## NUDT19, Nudix hydrolase 19, chloroplastic in Arabidopsis thaliana

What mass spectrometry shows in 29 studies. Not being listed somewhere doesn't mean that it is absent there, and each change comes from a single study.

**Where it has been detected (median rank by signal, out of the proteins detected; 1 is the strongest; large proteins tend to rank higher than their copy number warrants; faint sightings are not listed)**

cultured cells | #1300 of 3100 (2 studies, 690 to 1800)
shoot | #2200 of 6000 (3 studies, 1900 to 3800)
cell suspension culture | #2000 of 4800 (1 study)
rosette | #2200 of 4000 (2 studies, 1600 to 2700)
seed | #3200 of 7800 (1 study)
root | #3000 of 6600 (5 studies, 2300 to 4200)
leaf epidermis | #2300 of 3700 (1 study)
seedling | #2800 of 5400 (7 studies, 2600 to 4100)
leaf | #2200 of 3200 (3 studies, 1900 to 2300)
whole plant | #3000 of 4800 (4 studies, 2400 to 6200)

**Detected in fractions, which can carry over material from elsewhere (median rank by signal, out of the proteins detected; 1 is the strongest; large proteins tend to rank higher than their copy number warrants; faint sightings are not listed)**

cell suspension culture, soluble fraction | #630 of 6000 (1 study)

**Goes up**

8 h high light vs normal light [leaves of 5-week-old Arabidopsis thaliana Col-0 plants]: quantified only in WT 8 h HL (n=4)
Cvi-0 vs Col-0, imbibed seeds, polysomal fraction [seeds of Arabidopsis thaliana accession Cvi-0 vs seeds of Arabidopsis thaliana accession Col-0]: 2.3× (n=3)
24 h white light vs 0 h (etiolated) [whole seedlings of Arabidopsis thaliana Col-0 grown 3 days in the dark]: 1.7× (n=3)
48 h white light vs 0 h (etiolated) [whole seedlings of Arabidopsis thaliana Col-0 grown 3 days in the dark]: 2.3× (n=3)
72 h white light vs 0 h (etiolated) [whole seedlings of Arabidopsis thaliana Col-0 grown 3 days in the dark]: 2.2× (n=3)
light-grown vs dark-grown [Arabidopsis thaliana cell suspension cultures]: 1.7× (n=4)
carbon starvation vs control with carbon, in atg5 knockout [Arabidopsis thaliana plants]: 1.7× (n=4)
nitrogen starvation vs control with nitrogen, in atg5 knockout [Arabidopsis thaliana plants]: 1.7× (n=4)
nitrogen starvation vs control with nitrogen, in atg7 knockout [Arabidopsis thaliana plants]: 1.8× (n=4)